# AAT1 (Putative amino acid transporter AAT1), Plasmodium falciparum [C6KTD0]

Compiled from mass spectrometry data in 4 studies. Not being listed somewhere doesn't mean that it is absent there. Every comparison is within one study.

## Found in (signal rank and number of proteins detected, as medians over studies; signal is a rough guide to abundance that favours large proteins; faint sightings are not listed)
- gametocytes	rank 500 of 4300 (1 study)
- stage V gametocytes	rank 1000 of 2300 (1 study)
- cultured cells	rank 1800 of 3800 (2 studies, 1400 to 2200)
- asexual blood stage (Plasmodium falciparum with Homo sapiens)	rank 3400 of 5900 (1 study)